## NAGLU – N-acetyl-alpha-glucosaminidase in Bos taurus

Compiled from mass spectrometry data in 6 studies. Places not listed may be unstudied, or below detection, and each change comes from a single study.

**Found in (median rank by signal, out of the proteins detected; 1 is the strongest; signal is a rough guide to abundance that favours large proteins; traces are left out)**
submandibular gland; rank 1000 of 3100 (1 study)
kidney; rank 1800 of 5200 (1 study)
cumulus cells; rank 1400 of 2100 (1 study)
sperm; rank 1700 of 2500 (1 study)
granulosa cells; rank 2300 of 4100 (1 study)
myoblasts; rank 2800 of 4800 (1 study)

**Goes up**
conventional differentiation medium vs undifferentiated myoblasts in myoblast medium [primary bovine myoblast lines derived from skeletal muscle and expanded in culture]: 2.1-fold (n=2)